PE O-15:1_22:6

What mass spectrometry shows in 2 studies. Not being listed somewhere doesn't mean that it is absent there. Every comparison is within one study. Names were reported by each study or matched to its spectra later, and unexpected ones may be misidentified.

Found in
  adrenal gland (Mus musculus) [1 study]
  brown adipose tissue (Mus musculus) [1 study]
  skeletal muscle (Mus musculus) [1 study]
  small intestine (Mus musculus) [1 study]
  white adipose tissue (Mus musculus) [1 study]